sbp-II – Sulfate ABC transporter, Pseudomonas putida [Q88CK9]

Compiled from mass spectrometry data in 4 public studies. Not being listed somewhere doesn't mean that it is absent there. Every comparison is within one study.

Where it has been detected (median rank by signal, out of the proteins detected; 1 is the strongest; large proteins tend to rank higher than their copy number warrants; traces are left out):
cultured cells  no. 980 of 2400 (4 studies, 750 to 1100)

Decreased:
Pseudomonas putida KT2440 cells | 0.5 uM PQQ vs DMSO, start-phase culture | 1.7-fold (n=4)
Pseudomonas putida KT2440 cells | 50 uM PQQ vs DMSO, start-phase culture | 3.2-fold (n=4)
rhamnolipid-producing Pseudomonas putida JAG1 (KT2440 derivative) cells grown in M9 mineral medium | acetate vs glucose as sole carbon source | 1.6-fold (n=5)